== Tex101 (Testis-expressed protein 101), Rattus norvegicus ==

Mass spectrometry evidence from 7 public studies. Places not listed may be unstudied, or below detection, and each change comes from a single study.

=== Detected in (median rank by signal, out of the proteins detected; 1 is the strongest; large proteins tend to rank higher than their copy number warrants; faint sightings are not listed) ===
spermatocytes: rank 120 of 4300 (1 study)
spermatids: rank 140 of 4200 (1 study)
testis: rank 340 of 3000 (4 studies, 150 to 600)
Sertoli cells: rank 480 of 4400 (1 study)
RCS cells: rank 1200 of 3400 (1 study)

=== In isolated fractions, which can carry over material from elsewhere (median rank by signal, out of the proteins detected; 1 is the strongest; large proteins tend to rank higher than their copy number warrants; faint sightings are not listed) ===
spermatids, manchette: rank 44 of 1700 (1 study)

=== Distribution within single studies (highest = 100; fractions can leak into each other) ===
testis 100

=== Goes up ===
Torin1 vs untreated, Fam134a knockout, in rat RCS chondrosarcoma cells: 1.5x (n=4)